# Ppih (Peptidyl-prolyl cis-trans isomerase), Rattus norvegicus [D4A5R0]

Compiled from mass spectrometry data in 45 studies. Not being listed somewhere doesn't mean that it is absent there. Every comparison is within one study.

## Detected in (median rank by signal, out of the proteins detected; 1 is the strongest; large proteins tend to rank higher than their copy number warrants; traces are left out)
oligodendrocyte precursor cells  no. 690 of 3400 (1 study)
heart primordium  no. 1200 of 7200 (1 study)
primitive heart tube  no. 1200 of 7100 (1 study)
PC12 cells  no. 1100 of 3900 (1 study)
INS-1E cells  no. 1500 of 6300 (2 studies, 1100 to 1800)
testis  no. 1400 of 4400 (2 studies, 1200 to 1500)
submandibular gland  no. 1500 of 4700 (1 study)
NR8383 cells  no. 1800 of 6000 (1 study)
astrocytes  no. 1600 of 3700 (1 study)
bone marrow mesenchymal stromal cells  no. 2300 of 7300 (1 study)
neurointermediate lobe of pituitary  no. 2400 of 7400 (2 studies, 2300 to 2500)
R28 cells  no. 1800 of 4200 (1 study)
thymus  no. 1800 of 3800 (1 study)
INS-1 cells  no. 2100 of 5000 (1 study)
lung  no. 2600 of 7600 (2 studies, 2500 to 2700)
cardiomyocytes  no. 2200 of 4700 (2 studies, 1600 to 2700)
cerebral cortex  no. 2000 of 3900 (1 study)
atrial cardiomyocytes  no. 2200 of 4400 (1 study)
RCS cells  no. 2000 of 3400 (1 study)
left atrium  no. 2600 of 5600 (1 study)
right atrium  no. 2700 of 5700 (1 study)
spinal cord  no. 3000 of 6700 (2 studies, 2300 to 3700)
hippocampus  no. 2800 of 5600 (5 studies, 2200 to 3100)
kidney  no. 3000 of 6500 (2 studies, 2600 to 3400)
frontal cortex  no. 2900 of 5800 (2 studies, 2000 to 3700)
medial amygdala  no. 2500 of 4500 (1 study)
heart left ventricle  no. 2400 of 3900 (1 study)
cortical neurons  no. 2600 of 4700 (1 study)
heart  no. 2600 of 4500 (4 studies, 1500 to 2800)
skeletal muscle  no. 2300 of 3400 (1 study)
spermatids  no. 2600 of 4200 (1 study)
left ventricle  no. 3000 of 5400 (1 study)
right ventricle  no. 3100 of 5300 (1 study)
cultured neuronal cells  no. 3400 of 6300 (1 study)
spermatocytes  no. 2900 of 4300 (1 study)
glomerulus  no. 3700 of 6200 (1 study)
nucleus accumbens  no. 3700 of 5900 (2 studies, 2900 to 4600)
kidney tubules  no. 3900 of 5900 (1 study)

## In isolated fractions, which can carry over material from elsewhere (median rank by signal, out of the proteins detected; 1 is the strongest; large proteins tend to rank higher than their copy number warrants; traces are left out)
INS-1E cells, nucleus  no. 760 of 9300 (1 study)
INS-1E cells, cytoplasm  no. 1400 of 6800 (1 study)

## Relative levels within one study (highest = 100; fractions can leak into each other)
testis 100, skeletal muscle 46, kidney 44, lung 41
fractions of INS-1E cells: nucleus 100, cytoplasm 29, whole 21, membranes 8

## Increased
7-day myotubes vs undifferentiated myoblasts — membrane-enriched fraction of rat L6 myoblast cell line differentiated into myotubes — 1.6× (n=3)

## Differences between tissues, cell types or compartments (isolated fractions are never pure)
membrane fraction vs total lysate — Rattus norvegicus INS-1E cells — 3.2× lower (n=3)
nucleus vs total lysate — Rattus norvegicus INS-1E cells — 4.2× higher (n=3)
testis vs kidney — Rattus norvegicus — 2.3× higher (n=4)